SAOUHSC_01860, Thioredoxin domain-containing protein, Staphylococcus aureus

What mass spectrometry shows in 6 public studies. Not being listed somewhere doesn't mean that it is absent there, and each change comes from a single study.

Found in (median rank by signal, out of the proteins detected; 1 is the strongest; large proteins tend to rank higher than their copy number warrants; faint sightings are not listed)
- cultured cells — #350 of 1500 (6 studies, 250 to 580)

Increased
- Staphylococcus aureus cultures exposed to acidic DMEM | stp deletion vs wild type | 2.1-fold (n=4)
- Staphylococcus aureus NCTC 8325 bacteria adhered to 3D-printed Ti-6Al-4V ELI surfaces for 8 h | TiO2 nanotube surface vs plain 3D-printed titanium surface | 1.8-fold (n=3)